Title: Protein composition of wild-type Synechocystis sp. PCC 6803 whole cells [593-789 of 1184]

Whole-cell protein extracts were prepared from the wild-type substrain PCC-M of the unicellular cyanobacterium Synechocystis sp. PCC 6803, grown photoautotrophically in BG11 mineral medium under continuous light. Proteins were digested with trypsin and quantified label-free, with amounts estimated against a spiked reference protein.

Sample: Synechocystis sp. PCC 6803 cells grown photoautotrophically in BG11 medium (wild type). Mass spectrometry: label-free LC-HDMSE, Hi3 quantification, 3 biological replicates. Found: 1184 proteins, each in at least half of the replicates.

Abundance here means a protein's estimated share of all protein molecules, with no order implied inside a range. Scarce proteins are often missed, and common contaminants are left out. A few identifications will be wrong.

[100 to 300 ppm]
accA (Acetyl-coenzyme A carboxylase carboxyl transferase subunit alpha); accC (Biotin carboxylase); apt (Adenine phosphoribosyltransferase); argF (Ornithine carbamoyltransferase); argS (Arginine--tRNA ligase); aroA (3-phosphoshikimate 1-carboxyvinyltransferase); asnS (Asparagine--tRNA ligase); aspC (Aspartate aminotransferase); bcp (Bacterioferritin comigratory protein); braG (High-affinity branched-chain amino acid transport ATP-binding protein); chlH (Mg-chelatase subunit ChlH); cpcS2 (Chromophore lyase CpcS/CpeS 2); crhR (RNA helicase CrhR); crtE (Geranylgeranyl pyrophosphate synthase).
crtQ (Zeta-carotene desaturase); cysK (Cysteine synthase); cysS (Cysteine--tRNA ligase); dctP (C4-dicarboxylase binding protein); ddl (D-alanine--D-alanine ligase); der (GTPase Der); dfa1 (Diflavin flavoprotein A 1); dnaK1 (Chaperone protein dnaK1); dnaK3 (Chaperone protein dnaK3); fabD (Malonyl CoA-acyl carrier protein transacylase); fbp (Fructose-1,6-bisphosphatase class 1); ffh (Signal recognition particle protein); ftsY (Signal recognition particle receptor FtsY); gabD (Probable succinate-semialdehyde dehydrogenase [NADP(+)]).
gdh (Glucose dehydrogenase); gdhA (NADP-specific glutamate dehydrogenase); ggpS (Glucosylglycerol-phosphate synthase); glmU (Bifunctional protein GlmU); glyQ (Glycine--tRNA ligase alpha subunit); gmk (Guanylate kinase); gpmI (2,3-bisphosphoglycerate-independent phosphoglycerate mutase); hdrB (Heterodisulfide reductase subunit B); hemA (Glutamyl-tRNA reductase); hemJ (Protoporphyrinogen IX oxidase); hisZ (ATP phosphoribosyltransferase regulatory subunit); hlyD (HlyD family of secretion proteins); hom (Homoserine dehydrogenase); ilvB (Acetolactate synthase).
leuA (2-isopropylmalate synthase); leuD (3-isopropylmalate dehydratase small subunit); livG (High-affinity branched-chain amino acid transport ATP-binding protein); lpxA (Acyl-[acyl-carrier-protein]--UDP-N-acetylglucosamine O-acyltransferase); lpxD (UDP-3-O-acylglucosamine N-acyltransferase); lysA (Diaminopimelate decarboxylase); lysC (Aspartate kinase); lysS (Lysine--tRNA ligase); me (Malic enzyme); metG (Methionine--tRNA ligase); metH (Methionine synthase); moxR (MoxR protein); mrp (Iron-sulfur cluster carrier protein); msrA1 (Peptide methionine sulfoxide reductase MsrA 1).
mtnA (Methylthioribose-1-phosphate isomerase); murD (UDP-N-acetylmuramoylalanine--D-glutamate ligase); murE (UDP-N-acetylmuramoyl-L-alanyl-D-glutamate--2,6-diaminopimelate ligase); murF (UDP-N-acetylmuramoyl-tripeptide--D-alanyl-D-alanine ligase); murQ (N-acetylmuramic acid 6-phosphate etherase); ndbB (Demethylphylloquinone reductase NdbB); nhaS3 (High-affinity Na(+)/H(+) antiporter NhaS3); ntcA (Global nitrogen regulator); pcyA (Phycocyanobilin:ferredoxin oxidoreductase); pds (Phytoene dehydrogenase); pdxH (Pyridoxine/pyridoxamine 5'-phosphate oxidase); pdxJ (Pyridoxine 5'-phosphate synthase); pgl (6-phosphogluconolactonase); phaP (Phasin PhaP).
phb (Prohibitin); pilC (Pilin biogenesis protein); plsX (Phosphate acyltransferase); pntA (Pyridine nucleotide transhydrogenase alpha subunit); ppk (Polyphosphate kinase); pqqE (Protease); prfA (Peptide chain release factor 1); proA2 (Gamma-glutamyl phosphate reductase 2); proC (Pyrroline-5-carboxylate reductase); prs (Ribose-phosphate pyrophosphokinase); purD (Phosphoribosylamine--glycine ligase); purF (Amidophosphoribosyltransferase); purQ (Phosphoribosylformylglycinamidine synthase subunit PurQ); pyrE (Orotate phosphoribosyltransferase).
pyrG (CTP synthase); pyrR (Bifunctional protein PyrR); rbcR (Probable RuBisCO transcriptional regulator); rfbB (dTDP-glucose 4-6-dehydratase); rfbE (Perosamine synthetase); sbpA (Sulfate-binding protein); secY (Protein translocase subunit SecY); shc (Squalene-hopene-cyclase); sll0038 (PatA subfamily); sll0086 (Putative arsenical pump-driving ATPase); sll0103 (Uncharacterized protein sll0103); sll0172 (Sll0172 protein); sll0173 (Virginiamycin B lyase); sll0209 (Long-chain acyl-[acyl-carrier-protein] reductase).
sll0395 (Sll0395 protein); sll0487 (Sll0487 protein); sll0558 (Ycf53-like protein); sll0585 (Sll0585 protein); sll0601 (Deaminated glutathione amidase); sll0623 (Sll0623 protein); sll0772 (Uncharacterized protein sll0772); sll0781 (Sll0781 protein); sll0830 (Elongation factor G-like protein); sll0860 (Sll0860 protein); sll0887 (Sll0887 protein); sll0931 (Sll0931 protein); sll1049 (Sll1049 protein); sll1178 (Uncharacterized protein sll1178).
sll1239 (Sll1239 protein); sll1242 (Uncharacterized methyltransferase sll1242); sll1289 (Sll1289 protein); sll1292 (CheY subfamily); sll1381 (Sll1381 protein); sll1384 (Sll1384 protein); sll1528 (Sll1528 protein); sll1537 (Sll1537 protein); sll1673 (Regulatory components of sensory transduction system); sll1735 (Uncharacterized protein sll1735); sll1825 (Aklaviketone reductase); sll1863 (Sll1863 protein); sll1949 (Sll1949 protein); sll2002 (Sll2002 protein).
sll5034 (Sll5034 protein); sll7085 (CRISPR type III-associated protein domain-containing protein); sll7089 (CRISPR-associated RAMP Cmr3); slr0038 (Slr0038 protein); slr0250 (Slr0250 protein); slr0322 (CheA like protein); slr0362 (Slr0362 protein); slr0374 (Cell division cycle protein); slr0503 (Ycf66-like protein); slr0535 (Serine proteinase); slr0537 (Uncharacterized sugar kinase slr0537); slr0565 (Slr0565 protein); slr0575 (Thylakoid membrane protein slr0575); slr0613 (Slr0613 protein).
slr0645 (Slr0645 protein); slr0650 (Slr0650 protein); slr0719 (Slr0719 protein); slr0876 (Slr0876 protein); slr0907 (Slr0907 protein); slr0929 (Slr0929 protein); slr0942 (Aldo/keto reductase slr0942); slr0955 (Uncharacterized tRNA/rRNA methyltransferase slr0955); slr1034 (Thylakoid-associated single-stranded DNA-binding protein slr1034); slr1103 (Slr1103 protein); slr1104 (Slr1104 protein); slr1161 (Slr1161 protein); slr1334 (Slr1334 protein); slr1385 (Slr1385 protein).
slr1406 (Slr1406 protein); slr1533 (Slr1533 protein); slr1540 (Slr1540 protein); slr1557 (Slr1557 protein); slr1617 (Slr1617 protein); slr1735 (ABC transporter); slr1742 (Slr1742 protein); slr1915 (Slr1915 protein); slr1923 (Slr1923 protein); slr1926 (Slr1926 protein); slr1951 (Slr1951 protein); slr1958 (Slr1958 protein); slr1962 (Slr1962 protein); slr1975 (Renin-binding protein).
slr2070 (Slr2070 protein); slr2071 (Slr2071 protein); slr5051 (Phosphomannomutase); slr7024 (Slr7024 protein); ssl2296 (Putative pterin-4-alpha-carbinolamine dehydratase); ssl2667 (NifU protein); ssl3044 (Hydrogenase component); ssr3122 (Uncharacterized protein ssr3122); thyX (Flavin-dependent thymidylate synthase); trpE (Anthranilate synthase component 1); upp (Uracil phosphoribosyltransferase); ureG (Urease accessory protein UreG); ycf46 (Ycf46 protein).

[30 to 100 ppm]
epsB (Exopolysaccharide export protein); lepA (Elongation factor 4); mdh (Malate dehydrogenase); mtnP (S-methyl-5'-thioadenosine phosphorylase); pepP (Aminopeptidase P); phaA (Acetyl-CoA acetyltransferase); purM (Phosphoribosylformylglycinamidine cyclo-ligase); raf1 (RuBisCO accumulation factor 1); sll0230 (UPF0045 protein sll0230); sll0381 (Sll0381 protein); sll1618 (Sll1618 protein); sll7090 (Uncharacterized protein); slr1258 (Slr1258 protein); slr1576 (Slr1576 protein); tyrS (Tyrosine--tRNA ligase); ureB (Urease subunit beta).